Title: Homo sapiens MFAP3L – Microfibrillar-associated protein 3-like

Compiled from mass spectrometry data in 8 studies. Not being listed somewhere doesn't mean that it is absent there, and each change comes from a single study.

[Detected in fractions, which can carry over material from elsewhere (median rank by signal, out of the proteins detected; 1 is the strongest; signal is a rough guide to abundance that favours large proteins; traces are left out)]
  retinal pigment epithelium, mitochondria-enriched fraction	no. 900 of 4100 (1 study)

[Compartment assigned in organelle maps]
  plasma membrane	HEK293 cells

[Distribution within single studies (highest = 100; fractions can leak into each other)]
  SK-BR-3 cells 100, HCC1569 cells 53, HCC1187 cells 42, HCC1937 cells 34, down to MCF7 cells 23
  HCC1419 cells 100, CAL-51 cells 35, T47D cells 27, BT-20 cells 25, down to MDA-MB-157 cells 19
  fractions of HEK293T cells: REEP5-positive ER membrane vesicles 100, microsomes 26, whole 13

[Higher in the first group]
  LPS (24 h) vs untreated, in differentiated polarized monolayers of human ARPE-19 cells: 1.4x (n=3)
  chloroquine vs untreated, both DDI2 knockout, in human Hap1 cells: 4.6x (n=2)

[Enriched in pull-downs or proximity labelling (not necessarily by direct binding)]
  biotinylated glycoproteins vs non-biotinylated background, parental cells, in cell surface of human 293T cells: quantified only in PAR surface (n=4)
  biotinylated glycoproteins vs non-biotinylated background, TECPR2 mutant cells, in cell surface of human 293T cells: quantified only in MUT surface (n=4)
  BirA-TRIM2 wild type vs BirA alone, no proteasome inhibitor, in streptavidin pull-downs of biotinylated AviTag-ubiquitin from human HEK293T cells co-expressing HA-BirA fusions: 2.8x (n=2)